# Os05g0317200 (4-coumarate--CoA ligase), Oryza sativa

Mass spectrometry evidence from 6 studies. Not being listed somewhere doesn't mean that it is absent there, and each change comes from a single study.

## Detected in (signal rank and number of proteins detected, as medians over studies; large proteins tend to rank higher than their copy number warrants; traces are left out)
- seed: rank 540 of 6000 (1 study)
- shoot: rank 1000 of 4300 (1 study)
- shoot (Oryza sativa with Rhizoctonia solani): rank 1100 of 4300 (1 study)
- leaf: rank 1600 of 7700 (4 studies, 720 to 7100)
- seedling: rank 1300 of 4200 (1 study)

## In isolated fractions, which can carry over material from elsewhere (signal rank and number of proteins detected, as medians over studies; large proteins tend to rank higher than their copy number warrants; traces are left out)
- shoot, extracellular vesicles: rank 1000 of 3900 (1 study)
- shoot, extracellular vesicles (Oryza sativa with Rhizoctonia solani): rank 950 of 3300 (1 study)

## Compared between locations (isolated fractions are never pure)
- seed vs leaf [Oryza sativa]: 1.7-fold higher (n=3)